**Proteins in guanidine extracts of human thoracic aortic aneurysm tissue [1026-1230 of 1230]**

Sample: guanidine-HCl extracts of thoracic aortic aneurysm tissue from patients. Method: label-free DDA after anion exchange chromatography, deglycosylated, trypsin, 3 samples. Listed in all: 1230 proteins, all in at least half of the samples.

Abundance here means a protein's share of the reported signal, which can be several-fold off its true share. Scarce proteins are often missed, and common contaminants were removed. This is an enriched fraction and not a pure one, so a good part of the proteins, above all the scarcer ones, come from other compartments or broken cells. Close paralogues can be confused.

symbol,protein_name,share (ppm),known_location
PTGR1,Prostaglandin reductase 1,6.4,cytoplasm
TWF1,Twinfilin-1,6.4,cytoplasm and cytoskeleton
SRPX2,Sushi repeat-containing protein SRPX2,6.4,secreted and cytoplasm
RAB5C,Ras-related protein Rab-5C,6.3,cell membrane and early endosome membrane
STK24,Serine/threonine-protein kinase 24,6.3,cytoplasm and nucleus
PCNT,Pericentrin,6.3,cytoplasm and cytoskeleton
VWF,von Willebrand factor,6.3,secreted and extracellular space
GLG1,Golgi apparatus protein 1,6.2,Golgi and cytoplasm
GBP1/GBP3,Guanylate-binding protein 1,6.2,cytoplasmic vesicle membrane and Golgi
SEPTIN10,Septin-10,6.2,cytoplasm and cytoskeleton
BST1,ADP-ribosyl cyclase/cyclic ADP-ribose hydrolase 2,6.2,cell membrane
NARS1,"Asparagine--tRNA ligase, cytoplasmic",6.2,cytoplasm
HNRNPA0,Heterogeneous nuclear ribonucleoprotein A0,6.1,nucleus
VPS29,Vacuolar protein sorting-associated protein 29,6.1,cytoplasm and membrane
CNP,"2',3'-cyclic-nucleotide 3'-phosphodiesterase",6.1,membrane and melanosome
ITIH3,Inter-alpha-trypsin inhibitor heavy chain H3,6.1,secreted
PSMC3,26S proteasome regulatory subunit 6A,5.8,cytoplasm and nucleus
PHPT1,14 kDa phosphohistidine phosphatase,5.8,cytoplasm
FERMT3,Fermitin family homolog 3,5.8,cell projection and podosome
DDB1,DNA damage-binding protein 1,5.8,cytoplasm and nucleus
UCHL3,Ubiquitin carboxyl-terminal hydrolase isozyme L3,5.8,cytoplasm
RRBP1,Ribosome-binding protein 1,5.8,endoplasmic reticulum
ACTN2,Alpha-actinin-2,5.7,cytoplasm and myofibril
KARS1,Lysine--tRNA ligase,5.7,cytoplasm and cytosol
CCDC6,Coiled-coil domain-containing protein 6,5.6,cytoplasm and cytoskeleton
ANTXR1,Anthrax toxin receptor 1,5.6,cell membrane and cell projection
CNRIP1,CB1 cannabinoid receptor-interacting protein 1,5.6,
ERCC8,DNA excision repair protein ERCC-8,5.6,nucleus and chromosome
PGRMC1,Membrane-associated progesterone receptor component 1,5.6,microsome membrane and smooth endoplasmic reticulum membrane
TOR1AIP1,Torsin-1A-interacting protein 1,5.5,nucleus
RAB14,Ras-related protein Rab-14,5.5,recycling endosome and early endosome membrane
APEX1,DNA repair nuclease/redox regulator APEX1,5.5,nucleus and nucleolus
LEFTY2,Left-right determination factor 2,5.5,secreted
EPRS1,Bifunctional glutamate/proline--tRNA ligase,5.4,cytoplasm and cytosol
ELOC,Elongin-C,5.4,nucleus
PSMC2,26S proteasome regulatory subunit 7,5.4,cytoplasm
AGRN,Agrin,5.4,secreted and extracellular space
FAH,Fumarylacetoacetase,5.3,
APPL1,DCC-interacting protein 13-alpha,5.3,early endosome membrane and nucleus
MRTFB,Myocardin-related transcription factor B,5.3,nucleus
FYCO1,FYVE and coiled-coil domain-containing protein 1,5.2,cytoplasmic vesicle and autophagosome
KHSRP,Far upstream element-binding protein 2,5.2,nucleus and cytoplasm
DPP3,Dipeptidyl peptidase 3,5.2,cytoplasm and cytosol
SAE1,SUMO-activating enzyme subunit 1,5.1,nucleus
CD34,Hematopoietic progenitor cell antigen CD34,5.1,membrane
CHMP4B,Charged multivesicular body protein 4b,5,cytoplasm and cytosol
UBE2M,NEDD8-conjugating enzyme Ubc12,5,
LAMA4,Laminin subunit alpha-4,5,secreted and extracellular space
GNPDA1/GNPDA2,Glucosamine-6-phosphate deaminase 1,4.9,cytoplasm
IDH3A,"Isocitrate dehydrogenase [NAD] subunit alpha, mitochondrial",4.9,mitochondrion
ENAH,Protein enabled homolog,4.9,cytoplasm and cytoskeleton
ADSS1,Adenylosuccinate synthetase isozyme 1,4.9,cytoplasm
VAMP3/VAMP2,Vesicle-associated membrane protein 3,4.9,early endosome membrane and recycling endosome membrane
ISLR,Immunoglobulin superfamily containing leucine-rich repeat protein,4.8,secreted
SH3GLB1,Endophilin-B1,4.7,cytoplasm and Golgi
RAD23A,UV excision repair protein RAD23 homolog A,4.6,nucleus
GET3,ATPase GET3,4.6,cytoplasm and endoplasmic reticulum
UNC45A,Protein unc-45 homolog A,4.6,cytoplasm and perinuclear region
NHLRC2,NHL repeat-containing protein 2,4.6,cytoplasm and cytosol
COPS6,COP9 signalosome complex subunit 6,4.6,nucleus and cytoplasm
EIF4B,Eukaryotic translation initiation factor 4B,4.5,
LAMA2,Laminin subunit alpha-2,4.5,secreted and extracellular space
TMED2,Transmembrane emp24 domain-containing protein 2,4.5,cytoplasmic vesicle membrane and cytoplasmic vesicle
UQCRFS1/UQCRFS1P1,"Cytochrome b-c1 complex subunit Rieske, mitochondrial",4.4,mitochondrion
PREP,Prolyl endopeptidase,4.4,cytoplasm
GALM,Galactose mutarotase,4.4,cytoplasm
FKBP9,Peptidyl-prolyl cis-trans isomerase FKBP9,4.4,endoplasmic reticulum
UBA2,SUMO-activating enzyme subunit 2,4.3,cytoplasm and nucleus
IGFBP2,Insulin-like growth factor-binding protein 2,4.2,secreted
PPFIBP1,Liprin-beta-1,4.2,cytoplasm and cell cortex
EIF1AX/EIF1AY,"Eukaryotic translation initiation factor 1A, X-chromosomal",4.2,cytoplasm
OGDH,2-oxoglutarate dehydrogenase complex component E1,4.2,mitochondrion and nucleus
APEH,Acylamino-acid-releasing enzyme,4.2,cytoplasm
TGFB1,Transforming growth factor beta-1 proprotein,4.2,secreted and extracellular space
EIF4G1,Eukaryotic translation initiation factor 4 gamma 1,4.1,cytoplasm and nucleus
PSMD8,26S proteasome non-ATPase regulatory subunit 8,4.1,
PDXK,Pyridoxal kinase,4,cytoplasm and cytosol
NONO,Non-POU domain-containing octamer-binding protein,4,nucleus and nucleolus
NDRG2,Protein NDRG2,3.9,cytoplasm and perinuclear region
WASL,Actin nucleation-promoting factor WASL,3.9,cytoplasm and cytoskeleton
AP1B1,AP-1 complex subunit beta-1,3.8,Golgi and cytoplasmic vesicle
ARF4,ADP-ribosylation factor 4,3.8,Golgi and membrane
ALDH3A2,Aldehyde dehydrogenase family 3 member A2,3.8,microsome membrane and endoplasmic reticulum
TRA2B,Transformer-2 protein homolog beta,3.8,nucleus
PRKRA,Interferon-inducible double-stranded RNA-dependent protein kinase activator A,3.7,cytoplasm and perinuclear region
NAPRT,Nicotinate phosphoribosyltransferase,3.7,cytoplasm and cytosol
PF4/PF4V1,Platelet factor 4,3.7,secreted
NUDT5,ADP-sugar pyrophosphatase,3.7,nucleus
LHPP,Phospholysine phosphohistidine inorganic pyrophosphate phosphatase,3.7,cytoplasm and nucleus
FKBP4,Peptidyl-prolyl cis-trans isomerase FKBP4,3.6,cytoplasm and cytosol
TRIM28,Transcription intermediary factor 1-beta,3.6,nucleus
CHMP3,Charged multivesicular body protein 3,3.6,cytoplasm and cytosol
DNM2,Dynamin-2,3.6,cytoplasm and cytoskeleton
RILPL1,RILP-like protein 1,3.5,cytoplasm and cytosol
LTBP3,Latent-transforming growth factor beta-binding protein 3,3.5,secreted and extracellular space
ETFA,"Electron transfer flavoprotein subunit alpha, mitochondrial",3.4,mitochondrion
LAMP2,Lysosome-associated membrane glycoprotein 2,3.4,lysosome and endosome membrane
PSMD9,26S proteasome non-ATPase regulatory subunit 9,3.4,
PGLS,6-phosphogluconolactonase,3.3,cytoplasm
H3-3A/H3C15,Histone H3.3,3.3,nucleus and chromosome
SEPTIN9,Septin-9,3.3,cytoplasm and cytoskeleton
IL34,Interleukin-34,3.3,secreted
GARS1,Glycine--tRNA ligase,3.2,cytoplasm and cell projection
HSDL2,Hydroxysteroid dehydrogenase-like protein 2,3.2,peroxisome and mitochondrion
CCDC80,Coiled-coil domain-containing protein 80,3.2,secreted and extracellular space
PPM1B,Protein phosphatase 1B,3.1,cytoplasm and cytosol
ADD3,Gamma-adducin,3.1,cytoplasm and cytoskeleton
OAT,"Ornithine aminotransferase, mitochondrial",3.1,mitochondrion
PACSIN3,Protein kinase C and casein kinase substrate in neurons protein 3,3.1,cytoplasm and cell membrane
SSR1,Translocon-associated protein subunit alpha,3.1,endoplasmic reticulum
PITHD1,PITH domain-containing protein 1,3.1,cytoplasm
MASP1,Mannan-binding lectin serine protease 1,3,secreted
TJP2,Tight junction protein 2,3,cell junction and adherens junction
SKP1,S-phase kinase-associated protein 1,3,
CFHR5,Complement factor H-related protein 5,3,secreted
MAPRE2,Microtubule-associated protein RP/EB family member 2,3,cytoplasm and cytoskeleton
HGS,Hepatocyte growth factor-regulated tyrosine kinase substrate,2.9,cytoplasm and early endosome membrane
TUBGCP5,Gamma-tubulin complex component 5,2.9,cytoplasm and cytoskeleton
AARS1,"Alanine--tRNA ligase, cytoplasmic",2.9,cytoplasm and nucleus
EWSR1,RNA-binding protein EWS,2.8,nucleus and cytoplasm
HNRNPH2,Heterogeneous nuclear ribonucleoprotein H2,2.8,nucleus and nucleoplasm
SNX6,Sorting nexin-6,2.8,early endosome and early endosome membrane
EPS15,Epidermal growth factor receptor substrate 15,2.7,cytoplasm and cell membrane
EPS15L1,Epidermal growth factor receptor substrate 15-like 1,2.7,cell membrane and nucleus
ATP2A2/ATP2A1,Sarcoplasmic/endoplasmic reticulum calcium ATPase 2,2.7,endoplasmic reticulum and sarcoplasmic reticulum membrane
UGGT1,UDP-glucose:glycoprotein glucosyltransferase 1,2.7,endoplasmic reticulum
KPNA4,Importin subunit alpha-3,2.7,cytoplasm and nucleus
SEC22B,Vesicle-trafficking protein SEC22b,2.7,endoplasmic reticulum and Golgi
IPO7,Importin-7,2.7,cytoplasm and nucleus
PDGFRB,Platelet-derived growth factor receptor beta,2.7,cell membrane and cytoplasmic vesicle
ABI1,Abl interactor 1,2.6,cytoplasm and nucleus
CLIP1,CAP-Gly domain-containing linker protein 1,2.6,cytoplasm and cytoskeleton
CBX3,Chromobox protein homolog 3,2.6,nucleus
PRUNE2,Protein prune homolog 2,2.5,cytoplasm
ROCK2,Rho-associated protein kinase 2,2.5,cytoplasm and cell membrane
RAP1GDS1,Rap1 GTPase-GDP dissociation stimulator 1,2.5,cytoplasm and cytosol
CTSL/CTSV,Procathepsin L,2.5,lysosome and apical cell membrane
CD5L,CD5 antigen-like,2.4,secreted and cytoplasm
RHOA,Transforming protein RhoA,2.4,cell membrane and cytoplasm
PRPH,Peripherin,2.4,cytoplasm and cytoskeleton
NXN,Nucleoredoxin,2.3,cytoplasm and cytosol
CNPY2,Protein canopy homolog 2,2.3,endoplasmic reticulum
NAMPT,Nicotinamide phosphoribosyltransferase,2.3,nucleus and cytoplasm
GLRX3,Glutaredoxin-3,2.2,cytoplasm and cytosol
ANGPTL2/ANGPTL1,Angiopoietin-related protein 2,2.2,secreted
G3BP1,Ras GTPase-activating protein-binding protein 1,2.2,cytoplasm and cytosol
HS1BP3,HCLS1-binding protein 3,2.2,
TOM1,Target of Myb1 membrane trafficking protein,2.2,cytoplasm and endosome membrane
UBA3,NEDD8-activating enzyme E1 catalytic subunit,2.1,
HDAC2,Histone deacetylase 2,2.1,nucleus and cytoplasm
LRRFIP1,Leucine-rich repeat flightless-interacting protein 1,2,nucleus and cytoplasm
PPP1R12C,Protein phosphatase 1 regulatory subunit 12C,1.9,cytoplasm and cytoskeleton
COPS2,COP9 signalosome complex subunit 2,1.9,cytoplasm and nucleus
NUCB2,Nucleobindin-2,1.9,Golgi and membrane
NUCB1,Nucleobindin-1,1.9,Golgi and cytoplasm
CPE,Carboxypeptidase E,1.9,cytoplasmic vesicle and secretory vesicle
APOOL,MICOS complex subunit MIC27,1.9,mitochondrion
PSMC5,26S proteasome regulatory subunit 8,1.9,cytoplasm and nucleus
SLIT2,Slit homolog 2 protein,1.8,secreted
ANP32E,Acidic leucine-rich nuclear phosphoprotein 32 family member E,1.8,cytoplasm and nucleus
IGHV3-30-3/IGHV3-33,Immunoglobulin heavy variable 3-30-3,1.8,secreted and cell membrane
LRRFIP2,Leucine-rich repeat flightless-interacting protein 2,1.7,
CAPRIN1,Caprin-1,1.7,cytoplasm and cytoplasmic ribonucleoprotein granule
EIF4G2,Eukaryotic translation initiation factor 4 gamma 2,1.7,
SETD7,Histone-lysine N-methyltransferase SETD7,1.6,nucleus and chromosome
EMD,Emerin,1.6,nucleus
IMPDH2,Inosine-5'-monophosphate dehydrogenase 2,1.6,cytoplasm and nucleus
PBXIP1,Pre-B-cell leukemia transcription factor-interacting protein 1,1.6,cytoplasm and cytoskeleton
ALDH1L1,Cytosolic 10-formyltetrahydrofolate dehydrogenase,1.5,cytoplasm and cytosol
INF2,Inverted formin-2,1.4,cytoplasm and perinuclear region
LUC7L2/LUC7L,Putative RNA-binding protein Luc7-like 2,1.4,nucleus and nucleoplasm
EIF3J,Eukaryotic translation initiation factor 3 subunit J,1.4,cytoplasm
PSMD5,26S proteasome non-ATPase regulatory subunit 5,1.4,
LZIC,Protein LZIC,1.3,
AP2S1,AP-2 complex subunit sigma,1.3,cell membrane and membrane
PSMC4,26S proteasome regulatory subunit 6B,1.3,cytoplasm and nucleus
NEDD8,Ubiquitin-like protein NEDD8,1.3,nucleus
COPB2,Coatomer subunit beta',1.2,cytoplasm and cytosol
MARCKS,Myristoylated alanine-rich C-kinase substrate,1.2,cell membrane and cytoplasm
MRC2,C-type mannose receptor 2,1.2,membrane
EIF2S2,Eukaryotic translation initiation factor 2 subunit 2,1.2,cytoplasm and cytosol
TRIP10,Cdc42-interacting protein 4,1.2,cytoplasm and cytoskeleton
TTC1,Tetratricopeptide repeat protein 1,1.2,
NUCKS1,Nuclear ubiquitous casein and cyclin-dependent kinase substrate 1,1.2,nucleus and chromosome
SPAG9,C-Jun-amino-terminal kinase-interacting protein 4,1.1,cytoplasm and perinuclear region
ME1,NADP-dependent malic enzyme,1.1,cytoplasm
REEP5,Receptor expression-enhancing protein 5,1.1,endoplasmic reticulum and sarcoplasmic reticulum membrane
NCAM1,Neural cell adhesion molecule 1,1.1,cell membrane and secreted
PPM1F,Protein phosphatase 1F,1.1,
LZTFL1,Leucine zipper transcription factor-like protein 1,1.1,cytoplasm
NPLOC4,Nuclear protein localization protein 4 homolog,1.1,cytoplasm and cytosol
TYMP,Thymidine phosphorylase,1.1,
IRGQ,Immunity-related GTPase family Q protein,1.1,lysosome and cytoplasmic vesicle
UFL1,E3 UFM1-protein ligase 1,1,endoplasmic reticulum and cytoplasm
CDC42BPB,Serine/threonine-protein kinase MRCK beta,1,cytoplasm and cell membrane
STAM2,Signal transducing adapter molecule 2,1,cytoplasm and early endosome membrane
DSP,Desmoplakin,0.98,cell junction and desmosome
CETN2/CETN1,Centrin-2,0.91,cytoplasm and cytoskeleton
EIF3K,Eukaryotic translation initiation factor 3 subunit K,0.9,nucleus and cytoplasm
ARHGEF17,Rho guanine nucleotide exchange factor 17,0.9,
GFPT1,Glutamine--fructose-6-phosphate aminotransferase [isomerizing] 1,0.86,
KIF1C/KIF13B/KIF1A/…,Kinesin-like protein KIF1C,0.79,cytoplasm and cytoskeleton
MYOZ2,Myozenin-2,0.69,cytoplasm and myofibril
G3BP2,Ras GTPase-activating protein-binding protein 2,0.64,cytoplasm and stress granule
ACOT9,"Acyl-coenzyme A thioesterase 9, mitochondrial",0.36,mitochondrion